== Transmembrane protein 104 (Tmem104) in Rattus norvegicus ==

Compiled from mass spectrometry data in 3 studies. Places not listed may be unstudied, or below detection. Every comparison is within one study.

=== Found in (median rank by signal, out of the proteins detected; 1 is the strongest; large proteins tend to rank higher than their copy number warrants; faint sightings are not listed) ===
NR8383 cells — rank 3800 of 6000 (1 study)
cultured neuronal cells — rank 4300 of 6300 (1 study)

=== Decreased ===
3 days of differentiation vs undifferentiated myoblasts, in membrane-enriched fraction of rat L6 myoblast cell line differentiated into myotubes: 1.7× (n=3)
7-day myotubes vs undifferentiated myoblasts, in membrane-enriched fraction of rat L6 myoblast cell line differentiated into myotubes: 1.9× (n=3)